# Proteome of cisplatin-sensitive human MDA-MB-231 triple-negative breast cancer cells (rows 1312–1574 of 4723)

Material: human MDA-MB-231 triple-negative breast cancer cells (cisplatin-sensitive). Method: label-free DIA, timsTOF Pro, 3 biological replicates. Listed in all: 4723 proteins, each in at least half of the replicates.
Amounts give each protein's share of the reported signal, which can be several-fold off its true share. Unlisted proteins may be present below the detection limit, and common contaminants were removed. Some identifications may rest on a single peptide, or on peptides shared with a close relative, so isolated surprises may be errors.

gene name	amount (ppm)
GRB2	120
SEC23B	120
PLOD2	120
UBTF	120
DNAJC7	120
MYO1E	120
CARM1	120
SGTA	120
SEC22B	120
SLC2A1	110
EDC4	110
IDI1	110
COL6A3	110
SNRNP40	110
ITPA	110
DENND10P1/DENND10	110
ARHGEF2	110
CAB39	110
COL12A1	110
STT3B	110
NSA2	110
HSPA14	110
COPS5	110
TRA2A	110
PPP1CC	110
PRPS2	110
ACAT2	110
PTPA	110
COL18A1	110
SUPT4H1	110
TBC1D15	110
FADS1	110
RANBP2	110
OGT	110
H1-1	110
ACYP1	110
SMC3	110
RBM25	110
NDUFA9	110
MRPS34	110
BAK1	110
LSM12	110
PDIA5	110
UQCRQ	110
FHL3	110
PFDN1	110
GALNT2	110
WDR43	110
MAP1B	110
POLR1C	110
HERC2	110
MTARC2	110
NUP88	110
HAT1	110
BLVRA	110
RPS24	110
ARFIP1	110
MVP	110
FKBP1A	110
HSD17B4	110
CRABP2	110
FARSA	110
NOLC1	110
USP14	110
QARS1	110
SKIC8	110
SIGMAR1	110
MYADM	110
AP1M1	110
DMAP1	110
NPLOC4	110
SRP19	110
FXN	110
ASPH	110
NLE1	110
SMARCE1	110
SNX1	110
PPP2R5D	110
LNPEP	110
PPAT	110
DOCK7	110
ITM2B	110
BPNT1	110
RRP9	110
DCLK1	110
FLII	110
CAVIN1	110
ILK	110
PLA2G4A	110
ETFDH	110
UFD1	110
MYH2	110
POLR2A	110
ACSL5	110
CFL2	110
SYNE1	110
RABEP1	110
TIMM23	110
ACTL6A	110
HSP90B2P	110
DCTPP1	110
TIMM9	100
LSM4	100
COL3A1	100
PHC2	100
C3	100
HM13	100
PRPF4	100
LARP4B	100
CSNK2A1	100
NAA25	100
CTNNBL1	100
PPP4C	100
CASP1	100
ARL1	100
HUWE1	100
TMEM120A	100
SRSF9	100
NUDT5	100
LIMA1	100
CWF19L1	100
ABR	100
XPOT	100
GABARAP	100
UHRF1	100
ELP3	100
DDX42	100
GNE	100
PUM2	100
MSH6	100
SMARCA4	100
GTPBP1	100
AGK	100
UCHL5	100
STUB1	100
POTEF	100
SYNE2	100
LUC7L	100
NDUFS2	100
PBK	100
GMPR2	100
RBM17	100
UAP1	100
YY1	100
GBF1	100
TMEM43	100
RRM1	100
ACTR1A	100
SF3A3	100
AAAS	100
PPP1R7	100
GFPT1	100
ANP32A	100
SUCLG2	100
KRR1	100
UBL5	99
ASL	99
NIP7	99
PCBD2	99
PNPT1	99
SRP54	99
NLN	99
ATP1B3	99
TBCB	98
LUC7L3	98
GPAT3	98
EEA1	98
PUS1	98
GFM1	97
GOLGA7	97
CSK	97
GAPVD1	97
MRPL24	97
SQOR	97
HIBADH	97
EHD4	97
RHOT1	97
CLNS1A	96
TM9SF4	96
JAGN1	96
RHEB	96
C11orf68	96
HMGCS1	96
MOV10	96
NAXE	96
NDUFV2	96
THUMPD3	95
NFIB	95
DENR	95
UNC119B	95
UBE2R2	95
RAP1GAP2	95
RHOG	95
AP1G1	95
SRRM2	95
GATAD2B	95
AEBP1	95
ALDH3A2	95
AKR1A1	94
NT5C	94
HPCAL1	94
AP3B1	94
CD44	94
XPO5	94
PCMT1	94
MRPL9	94
DIS3	94
RBPMS	94
SART3	94
BIN1	94
UBE2C	94
GNAS	94
YTHDF2	93
ACAA2	93
GLYR1	93
CDK4	93
GDI1	93
COTL1	93
SON	93
SUMO1P1/SUMO1	93
ELP2	93
NUP153	93
MECR	92
CTSD	92
UTP18	92
SRRM1	92
SNTB2	92
CREB1	92
LIN7C	92
EPS8	92
TAX1BP3	92
ACOT9	92
YIPF4	92
TAF15	92
ERLIN1	92
FDPS	91
PRPSAP2	91
CCDC6	91
MAP4	91
RBM22	91
RTL5	91
RAD21	91
PABPN1	91
TRMT112	91
TUBG1	91
TNPO3	91
LAMB1	91
RAB10	90
CLPTM1	90
PALS2	90
RFC3	90
VPS36	90
DCTN1	90
IMP4	90
PGPEP1	90
GORASP2	90
VASP	90
SF3B4	90
PDCD11	89
EMC8	89
ZNF638	89
PMPCB	89
CHORDC1	89